## ALDH3B2 Aldehyde dehydrogenase family 3 member B2, Homo sapiens [P48448]

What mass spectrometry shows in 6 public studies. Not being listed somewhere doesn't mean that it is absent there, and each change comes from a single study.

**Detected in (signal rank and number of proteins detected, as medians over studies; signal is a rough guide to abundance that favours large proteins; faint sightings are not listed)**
pelvis — rank 3100 of 5400 (1 study)

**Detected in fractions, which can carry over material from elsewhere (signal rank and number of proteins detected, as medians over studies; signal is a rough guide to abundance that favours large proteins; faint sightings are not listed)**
lung, extracellular vesicles — rank 450 of 1800 (1 study)

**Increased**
human HCT116 cells | indisulam (24 h) vs DMSO | 1.7× (n=6)
human NCI-H1944 lung adenocarcinoma cells | IFN-γ (48 h) vs no IFN-γ, both with negative control siRNA | 1.5× (n=3)
human SH-SY5Y neuroblastoma cells | differentiated vs undifferentiated, wild type | 2.5× (n=3)

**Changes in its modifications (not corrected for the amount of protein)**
S352 phosphorylation (P48448): human OVCAR5 ovarian cancer cells | cisplatin for 24 h vs untreated, V5 control cells | 2.6× lower (n=4)
S352 phosphorylation (P48448): human OVCAR5 ovarian cancer cells | cisplatin for 24 h vs untreated, V5-CT45 cells | 2.8× lower (n=4)